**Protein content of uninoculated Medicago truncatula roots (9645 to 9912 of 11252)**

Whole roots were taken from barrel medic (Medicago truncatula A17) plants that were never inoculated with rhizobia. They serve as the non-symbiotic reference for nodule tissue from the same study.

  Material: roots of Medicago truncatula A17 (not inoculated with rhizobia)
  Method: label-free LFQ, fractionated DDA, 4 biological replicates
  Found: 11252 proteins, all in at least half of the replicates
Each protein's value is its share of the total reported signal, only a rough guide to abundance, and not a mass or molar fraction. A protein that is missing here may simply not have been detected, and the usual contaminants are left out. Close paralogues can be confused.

| id | protein name | share (ppm) | seen in |
| --- | --- | --- | --- |
| 25485660 | Putative aminoacyltransferase, E1 ubiquitin-activating enzyme | 4.2 | 4/4 |
| G7IJL5 | PPR containing plant protein, putative | 4.2 | 4/4 |
| A0A072VWJ0 | PfkB family carbohydrate kinase | 4.2 | 4/4 |
| 11442878 | ClC chloride channel family protein | 4.2 | 4/4 |
| 11439401 | U-box kinase family protein | 4.2 | 4/4 |
| 25497930 | Serine/Threonine kinase family protein | 4.2 | 4/4 |
| A0A072V787 | Plant/F27B13-30 protein | 4.2 | 4/4 |
| 25486726 | Putative RecQ mediated genome instability protein | 4.1 | 4/4 |
| G7JFL7 | Uncharacterized protein | 4.1 | 4/4 |
| 25480837 | Proton-dependent oligopeptide transport family protein | 4.1 | 4/4 |
| 25501587 | Uncharacterized protein | 4.1 | 4/4 |
| 11409740 | Legume lectin beta domain protein | 4.1 | 4/4 |
| A0A072VJ00 | Thioredoxin | 4.1 | 2/4 |
| 11430477 | LBP/BPI/CETP family, carboxy-terminal domain protein | 4.1 | 4/4 |
| MTR_8g027295 | Dof-type zinc finger DNA-binding family protein | 4.1 | 4/4 |
| A0A072VKJ8 | Uncharacterized protein | 4.1 | 4/4 |
| 11438939 | Endoglucanase | 4.1 | 4/4 |
| A0A072VEJ2 | Putative transcription factor Trihelix family | 4.1 | 4/4 |
| 11413060 | B3 DNA-binding domain protein | 4.1 | 4/4 |
| I3S3I2 | Putative snRNA-activating protein complex, subunit 3 | 4.1 | 3/4 |
| G7J7A7 | Disease resistance protein (TIR-NBS-LRR class), putative | 4.1 | 4/4 |
| 25502199 | Late embryogenesis abundant hydroxyproline-rich glycoprotein | 4.1 | 4/4 |
| 25498479 | Expansin | 4.1 | 4/4 |
| 11408104 | Putative transmembrane family 234 protein | 4.1 | 4/4 |
| A0A072TMB7 | EF hand calcium-binding family protein | 4.1 | 4/4 |
| G7KDG3 | Cytochrome P450 family protein | 4.1 | 3/4 |
| 25480021 | U6 snRNA phosphodiesterase | 4.1 | 4/4 |
| 25498747 | GDSL-like lipase/acylhydrolase | 4.1 | 3/4 |
| GLB3-1 | Group 2 truncated hemoglobin 3-1 | 4.1 | 4/4 |
| 25491076 | Myb-like DNA-binding domain protein | 4.1 | 4/4 |
| 11415298 | Putative siRNA-mediated silencing protein NRDE-2 | 4.1 | 4/4 |
| 11428987 | Protein F1K23.6-, putative | 4.1 | 4/4 |
| 11433346 | Putative transcription factor C2H2 family | 4.1 | 4/4 |
| 11439981 | GRAS family transcription factor | 4.1 | 4/4 |
| 25486219 | Core-2/I-branching enzyme | 4.1 | 4/4 |
| A0A072V5T3 | mTERF protein | 4.1 | 4/4 |
| 25493179 | Defensin-like protein | 4.1 | 4/4 |
| 25494128 | Beta-glucosidase | 4.1 | 4/4 |
| MTR_1g044020 | Rpp4C3 | 4.1 | 4/4 |
| 11442519 | Nucleoredoxin, putative | 4.1 | 4/4 |
| 11410110 | Orcinol O-methyltransferase | 4.1 | 3/4 |
| G7KXA0 | Histone-lysine N-methyltransferase, suvh protein | 4.1 | 4/4 |
| 11416307 | Endoplasmic reticulum-based factor for assembly of V-ATPase | 4.1 | 4/4 |
| MTR_0268s0020 | Transcription initiation factor TFIID protein | 4.1 | 4/4 |
| G7J3S0 | Putative TLDc domain-containing protein | 4.1 | 4/4 |
| 11405866 | 21.7 kDa class VI heat shock protein | 4.1 | 3/4 |
| 11419032 | Early flowering protein | 4.1 | 3/4 |
| A0A072UP77 | Trypsin family protein | 4.1 | 4/4 |
| 11410499 | rRNA adenine N(6)-methyltransferase | 4.1 | 4/4 |
| 25493357 | Reticuline oxidase-like protein | 4.1 | 4/4 |
| 25499754 | Pumilio-family RNA-binding repeatprotein | 4.1 | 4/4 |
| 11433179 | Peptide/nitrate transporter | 4.1 | 4/4 |
| A0A072VLG4 | Uncharacterized protein | 4 | 3/4 |
| 25502263 | Putative transcription factor C3H family | 4 | 4/4 |
| G7JE36 | Non-specific serine/threonine protein kinase | 4 | 4/4 |
| G7JDJ9 | 3-5 exonuclease domain protein | 4 | 4/4 |
| 11431063 | Putative ATPase, AAA-type, core, AAA-type ATPase domain-containing protein | 4 | 3/4 |
| A0A072U971 | Global transcription factor group protein | 4 | 4/4 |
| 11416819 | Photolyase/blue-light receptor PHR2 | 4 | 4/4 |
| 25486537 | Auxin response factor | 4 | 4/4 |
| 11408959 | CXE carboxylesterase | 4 | 4/4 |
| 11412377 | Putative RNA methyltransferase bin3, bin3-type S-adenosyl-L-methionine binding protein | 4 | 4/4 |
| 11413814 | LRR receptor-like kinase | 4 | 4/4 |
| G7KHG8 | BTB/POZ/MATH-domain protein | 4 | 4/4 |
| 25489835 | Mini-chromosome maintenance complex-binding protein | 4 | 4/4 |
| 11413096 | Peptidylprolyl isomerase | 4 | 4/4 |
| 11421661 | Late embryogenesis abundant protein | 4 | 2/4 |
| 11406449 | Nuclear inhibitor of protein phosphatase | 4 | 4/4 |
| G7KAL0 | Long-chain fatty acyl CoA ligase | 4 | 4/4 |
| A0A072V3U7 | Putative transcription factor interactor and regulator C3H-WRC/GRF family | 4 | 4/4 |
| 25482391 | LRR receptor-like kinase | 4 | 4/4 |
| G7J443 | Glutamyl-tRNA reductase | 4 | 4/4 |
| G7JLI1 | BTB/POZ domain protein | 4 | 4/4 |
| 25483823 | Cell division FtsZ-like protein | 4 | 4/4 |
| 25487484 | ARM repeat-like protein | 4 | 4/4 |
| G7IP95 | Putative RNA recognition motif domain, nucleotide-binding alpha-beta plait domain-containing protein | 4 | 2/4 |
| 11416343 | Uncharacterized protein | 4 | 4/4 |
| 25493323 | Serine esterase family protein, putative | 4 | 4/4 |
| G7JSH1 | Catalytic/protein phosphatase type 2C | 4 | 4/4 |
| MTR_3g065300 | Chromosome condensation-like protein | 4 | 4/4 |
| 25494336 | Phototropic-responsive NPH3 family protein | 4 | 3/4 |
| 25499091 | BTB/POZ/MATH-domain protein | 4 | 4/4 |
| 11406845 | Galactose oxidase | 4 | 4/4 |
| 25491718 | WEB family plant protein | 4 | 4/4 |
| 25487528 | Putative RAB6-interacting golgin | 4 | 4/4 |
| 25482002 | DUF1639 family protein | 4 | 3/4 |
| 11418979 | YegS/Rv2252/BmrU family lipid kinase | 4 | 4/4 |
| MTR_4g124460 | Leucine-rich receptor-like kinase family protein | 4 | 4/4 |
| 11433668 | LRR Di-glucose-binding protein | 4 | 3/4 |
| 11437256 | Xyloglucan endotransglucosylase/hydrolase | 4 | 2/4 |
| 25491018 | Peroxidase | 4 | 3/4 |
| MTR_1g038850 | ARM repeat protein | 4 | 4/4 |
| A0A072UQM9 | Import component Toc86/159, G and M domain protein | 4 | 4/4 |
| 25493350 | E3 ubiquitin-protein ligase SINA-like protein | 4 | 4/4 |
| G7KIC8 | Putative inositol-polyphosphate 5-phosphatase | 4 | 3/4 |
| 11441256 | DUF616 family protein | 4 | 4/4 |
| MTR_4g093850 | Phototropic-responsive NPH3 family protein | 4 | 4/4 |
| MTR_7g007590 | Uncharacterized protein | 4 | 4/4 |
| 11406342 | Ribonuclease P protein subunit P38, related protein | 4 | 4/4 |
| 25486579 | Flavin-containing monooxygenase | 4 | 4/4 |
| MTR_7g082390 | Wall-associated receptor kinase galacturonan-binding protein | 4 | 4/4 |
| 11444497 | Beta-hexosaminidase | 4 | 4/4 |
| A0A072VNK8 | Transcription factor jumonji (JmjC) domain protein, putative | 4 | 4/4 |
| 11410188 | Putative ribose-5-phosphate isomerase | 4 | 2/4 |
| 11415556 | Uncharacterized protein | 4 | 4/4 |
| 11431162 | Cyclin-dependent kinase C | 4 | 4/4 |
| MTR_8g086605 | Transducin/WD-like repeat-protein | 4 | 2/4 |
| G7JLI2 | Putative Ulp1 peptidase | 4 | 4/4 |
| A0A072U1I2 | RNA recognition motif | 4 | 4/4 |
| MTR_5g005440 | GPCR-type G protein | 4 | 4/4 |
| 25489742 | Putative ribosomal protein S8e/ribosomal biogenesis NSA2 | 4 | 4/4 |
| 11415946 | GRAS family transcription factor | 4 | 4/4 |
| G7K396 | NPR1/NIM1-like regulatory protein, putative | 4 | 4/4 |
| A0A072W0J9 | Kinase interacting (KIP1-like) family protein | 4 | 3/4 |
| G7ICG2 | 3-oxo-delta(4,5)-steroid 5-beta-reductase-like protein | 3.9 | 2/4 |
| MTR_1g087880 | p-loop nucleoside triphosphate hydrolase superfamily protein | 3.9 | 4/4 |
| 11416371 | OTU-like cysteine protease | 3.9 | 4/4 |
| 11435785 | LRR receptor-like kinase family protein | 3.9 | 4/4 |
| 11416955 | Putative 7-deoxyloganetin glucosyltransferase | 3.9 | 3/4 |
| 11443662 | O-acyltransferase | 3.9 | 4/4 |
| 25489175 | ATP-dependent DNA helicase | 3.9 | 4/4 |
| MTR_7g093000 | Transcription termination factor family protein | 3.9 | 4/4 |
| 25486880 | DEAD-box ATP-dependent RNA helicase | 3.9 | 4/4 |
| IAR36 | Auxin conjugate hydrolase | 3.9 | 4/4 |
| 11429546 | AT-hook motif nuclear-localized protein | 3.9 | 3/4 |
| 11423041 | Nuclear protein Es2 | 3.9 | 4/4 |
| 25482395 | Glycolipid transfer protein (GLTP) family protein | 3.9 | 3/4 |
| 25499093 | Enoyl-(Acyl carrier) reductase | 3.9 | 4/4 |
| 25495287 | 2-aminoethanethiol dioxygenase-like protein | 3.9 | 4/4 |
| 25501943 | Nudix family hydrolase | 3.9 | 4/4 |
| A0A072VQJ7 | Myosin heavy chain-like protein | 3.9 | 4/4 |
| 11434537 | Transmembrane amino acid transporter family protein | 3.9 | 4/4 |
| 25499654 | Peptide chain release factor 2 | 3.9 | 4/4 |
| 11446119 | CHY and CTCHY and RING-type zinc finger protein | 3.9 | 4/4 |
| 25499990 | DUF247 domain protein | 3.9 | 4/4 |
| MTR_4g098710 | Uncharacterized protein | 3.9 | 4/4 |
| 11428583 | Kinase and PP2C-like domain protein | 3.9 | 4/4 |
| A0A072UFC9 | Protein phosphatase 2C family protein | 3.9 | 3/4 |
| 25488668 | ATP-binding protein, putative | 3.9 | 4/4 |
| 11430510 | Eukaryotic aspartyl protease family protein | 3.9 | 4/4 |
| 11421623 | Receptor-like kinase | 3.9 | 4/4 |
| 25485999 | Cellulose synthase | 3.9 | 4/4 |
| 25482729 | Xyloglucan galactosyltransferase KATAMARI-like protein | 3.9 | 3/4 |
| 11425045 | Aspartate/glutamate/uridylate kinase family protein, putative | 3.9 | 4/4 |
| A0A072U6H5 | Neoxanthin synthase | 3.9 | 3/4 |
| 11440718 | Serine/Threonine-kinase ATR-like protein | 3.9 | 2/4 |
| 25492296 | Fatty acyl-CoA reductase | 3.9 | 4/4 |
| 11425035 | Ubiquitin-associated/TS-N domain protein, putative | 3.9 | 4/4 |
| 11428108 | Core-2/I-branching enzyme | 3.9 | 3/4 |
| MTR_6g033340 | Duplicated homeodomain protein, putative | 3.9 | 4/4 |
| 11429749 | Obg family GTPase CgtA | 3.9 | 4/4 |
| 11422280 | Putative transcription regulator mTERF family | 3.9 | 4/4 |
| 11442357 | Alpha/beta-hydrolase superfamily protein | 3.9 | 4/4 |
| A0A072V0T4 | Arginine and glutamate-rich protein | 3.9 | 3/4 |
| 11431932 | Probable magnesium transporter | 3.9 | 2/4 |
| 25480140 | Core-2/I-branching enzyme | 3.9 | 4/4 |
| 25489760 | Putative LIM-domain binding protein/SEUSS | 3.9 | 4/4 |
| 11408765 | GRAS family transcription factor | 3.9 | 4/4 |
| 11444405 | Cytochrome P450 family protein | 3.9 | 3/4 |
| 25493856 | LRR receptor-like kinase family protein | 3.9 | 2/4 |
| G7JI87 | Non-specific lipid-transfer protein | 3.9 | 2/4 |
| 11423826 | Calmodulin-binding protein | 3.9 | 4/4 |
| 11426528 | Exostosin family protein | 3.9 | 3/4 |
| A0A072VR81 | Putative CRIB domain-containing protein | 3.9 | 4/4 |
| 25489706 | Plastid transcriptionally active protein | 3.9 | 4/4 |
| A0A072UEG5 | Histone-lysine N-methyltransferase, suvh protein | 3.9 | 4/4 |
| 11431079 | F-box SKIP23-like protein | 3.9 | 4/4 |
| MTR_3g086770 | Helicase, IBR and zinc finger protein | 3.9 | 4/4 |
| MTR_1g061220 | Endonuclease/exonuclease/phosphatase family protein | 3.8 | 4/4 |
| MTR_3g078410 | Alpha-N-acetylglucosaminidase family protein | 3.8 | 4/4 |
| 25482460 | BTB/POZ domain plant protein | 3.8 | 4/4 |
| 25488847 | Methyltransferase | 3.8 | 4/4 |
| A0A072UT14 | Plant/F27B13-30 protein | 3.8 | 4/4 |
| 11418113 | NRAMP metal ion transporter 6 | 3.8 | 3/4 |
| MTR_8g104100 | Cytochrome P450 family 71 protein | 3.8 | 4/4 |
| A0A072UT67 | Putative vesicle-associated membrane-protein-associated protein | 3.8 | 3/4 |
| 11422381 | AP2/ERF and B3 domain transcription factor | 3.8 | 2/4 |
| B7FHE2 | Vesicle transport protein | 3.8 | 4/4 |
| 11417788 | Casein kinase I-like protein | 3.8 | 4/4 |
| A0A072V9J5 | Embryo defective 2737 protein | 3.8 | 4/4 |
| A0A072V992 | E3 ubiquitin-protein ligase RGLG2-like protein | 3.8 | 4/4 |
| 25483210 | F-box SKIP23-like protein | 3.8 | 3/4 |
| 11442992 | DNA repair endonuclease UVH1-like protein | 3.8 | 4/4 |
| G7J0H6 | Transcription factor | 3.8 | 3/4 |
| A0A072U4B1 | Putative tetratricopeptide-like helical domain-containing protein | 3.8 | 4/4 |
| 25493159 | Putative GTP-binding protein, ribosome biogenesis, YsxC | 3.8 | 4/4 |
| 11444058 | Calcium-dependent lipid-binding (CaLB domain) family protein | 3.8 | 3/4 |
| 11443262 | PPR containing plant-like protein | 3.8 | 4/4 |
| A0A072VE21 | Chlorophyll a-b binding protein, chloroplastic | 3.8 | 3/4 |
| 11443053 | Lipid transfer protein | 3.8 | 4/4 |
| 11420912 | Putative SPRY domain, concanavalin A-like lectin/glucanase domain-containing protein | 3.8 | 3/4 |
| 11416039 | Phenylpropenal double-bond reductase | 3.8 | 3/4 |
| MTR_1g009710 | Putative transcriptional coactivator Hfi1/Transcriptional adapter 1 | 3.8 | 3/4 |
| G7IPR8 | Protein silencing defective protein | 3.8 | 4/4 |
| 11440082 | LRR receptor-like kinase family protein | 3.8 | 3/4 |
| A0A072UXX2 | Glucosidase II beta subunit-like protein | 3.8 | 4/4 |
| 25488662 | Glycoside hydrolase family 79 amino-terminal domain protein | 3.8 | 3/4 |
| 11423719 | Tafazzin family protein | 3.8 | 4/4 |
| 25483249 | Pmr5/Cas1p GDSL/SGNH-like acyl-esterase family protein | 3.8 | 4/4 |
| 25487336 | VQ motif protein | 3.8 | 3/4 |
| 11440736 | Nucleolysin TIAR-like protein | 3.8 | 3/4 |
| 25490128 | RING-H2 finger protein ATL4J | 3.8 | 4/4 |
| 25485973 | Putative cysteamine dioxygenase | 3.8 | 4/4 |
| 11413148 | Phosphatase 2C family protein | 3.8 | 4/4 |
| A0A072U8X7 | Cationic amino acid transporter 2, vacuolar protein | 3.8 | 4/4 |
| 11424850 | Myb/SANT-like DNA-binding domain protein | 3.8 | 4/4 |
| 25496253 | Sesquiterpene synthase | 3.7 | 4/4 |
| G7KUJ2 | Putative transcription factor SBP family | 3.7 | 4/4 |
| 11438942 | DnaJ heat shock amino-terminal domain protein | 3.7 | 4/4 |
| 11408197 | ARM repeat protein | 3.7 | 4/4 |
| 11431614 | Putative zinc/iron permease | 3.7 | 2/4 |
| 25491890 | Protein RFT1 homolog | 3.7 | 4/4 |
| A0A072VPD6 | Transmembrane protein, putative | 3.7 | 3/4 |
| G7JAX9 | Autophagy-related protein | 3.7 | 4/4 |
| 11438629 | Heme ABC exporter, ATP-binding protein CcmA | 3.7 | 4/4 |
| MTR_6g463630 | Tyrosine kinase family protein | 3.7 | 2/4 |
| 11431491 | Transmembrane protein, putative | 3.7 | 4/4 |
| MTR_1g087120 | WD40/YVTN repeat containing domain-containing protein | 3.7 | 4/4 |
| 25494205 | Protein phosphatase 2C ABI2-like protein | 3.7 | 4/4 |
| G7KRS9 | CW-type zinc-finger protein | 3.7 | 4/4 |
| 11412198 | Casein kinase I-like protein | 3.7 | 4/4 |
| 11408333 | Putative amino acid transporter, transmembrane domain-containing protein | 3.7 | 3/4 |
| MTR_6g040070 | DEAD/DEAH-box helicase | 3.7 | 4/4 |
| MTR_3g112310 | Putative 16S rRNA (Cytidine(1402)-2-O)-methyltransferase | 3.7 | 4/4 |
| 11408634 | Glutathione S-transferase | 3.7 | 4/4 |
| MTR_3g007630 | Receptor-like serine/threonine-protein kinase | 3.7 | 4/4 |
| 11417621 | Pollen Ole e I family allergen | 3.7 | 3/4 |
| 25499766 | ABA-inducible bHLH-type transcription factor | 3.7 | 4/4 |
| 11429482 | ARM repeat CCCH-type zinc finger protein | 3.7 | 4/4 |
| 25485706 | E1 subunit-like 2-oxoglutarate dehydrogenase | 3.7 | 4/4 |
| 11423413 | Putative sugar phosphate transporter domain-containing protein | 3.7 | 3/4 |
| MTR_4g086370 | Autophagy protein | 3.7 | 4/4 |
| 25492943 | Putative nucleotide-binding alpha-beta plait domain-containing protein | 3.7 | 4/4 |
| 11413723 | 2OG-Fe(II) oxygenase family oxidoreductase | 3.7 | 4/4 |
| 11420433 | Dehydration-responsive RD22-like protein | 3.7 | 4/4 |
| 25491702 | WNK kinase | 3.7 | 4/4 |
| 11421685 | Putative transcription factor WD40-like family | 3.7 | 4/4 |
| 25493045 | Peroxidase | 3.7 | 3/4 |
| 11426465 | Mannan endo-1,4-beta-mannosidase-like protein | 3.7 | 4/4 |
| 25485768 | Acyl-CoA-binding domain protein | 3.7 | 4/4 |
| MTR_8g007375 | PPR containing plant-like protein | 3.7 | 4/4 |
| 11408456 | DUF640 family protein | 3.7 | 3/4 |
| 25490960 | Putative thioredoxin-like protein | 3.7 | 3/4 |
| G7KG56 | Nonsense-mediated mRNA decay protein | 3.7 | 4/4 |
| 11419234 | Glycoside hydrolase family 1 protein | 3.7 | 4/4 |
| MTR_5g091380 | Receptor-like kinase plant | 3.7 | 4/4 |
| G7KEW9 | RING-type E3 ubiquitin transferase | 3.7 | 4/4 |
| 25488992 | 1,4-alpha-glucan-branching enzyme/amyloplastic protein | 3.7 | 4/4 |
| G7IV51 | Root phototropism-like protein | 3.7 | 4/4 |
| 25497672 | Receptor-like kinase | 3.7 | 4/4 |
| 11409501 | Cytidine/deoxycytidylate deaminase family protein | 3.7 | 3/4 |
| 25495374 | Disease resistance protein (TIR-NBS-LRR class) | 3.7 | 3/4 |
| 11432567 | Receptor-like kinase plant-like protein | 3.7 | 4/4 |
| 11431570 | Receptor-like Serine/Threonine-kinase ALE2-like protein | 3.7 | 4/4 |
| 11443912 | Putative aminoacyltransferase, E1 ubiquitin-activating enzyme | 3.7 | 4/4 |
| 11420120 | Kinase phosphorylation protein | 3.7 | 3/4 |
| 11436130 | Putative cystathionine beta-synthase | 3.7 | 4/4 |
| 11415682 | Peptide/nitrate transporter | 3.7 | 4/4 |
| G7JLE9 | Det1 complexing ubiquitin ligase | 3.7 | 4/4 |
| MTR_6g079920 | Pentatricopeptide (PPR) repeat protein | 3.7 | 3/4 |
| G7JC01 | Microtubule associated protein, MAP65/ASE1 family protein | 3.7 | 4/4 |
| MTR_2g028450 | SNARE associated family protein | 3.7 | 4/4 |
| G7I545 | BZIP transcription factor | 3.7 | 3/4 |
| G7JPD2 | RNA helicase | 3.7 | 4/4 |
| 11405483 | Myb/SANT-like DNA-binding domain protein | 3.7 | 4/4 |
| G7I6S0 | Putative nucleotide-binding alpha-beta plait domain-containing protein | 3.7 | 4/4 |
| A0A072TND2 | Subtilisin-like serine protease | 3.6 | 4/4 |
| 25482825 | Transmembrane protein, putative | 3.6 | 3/4 |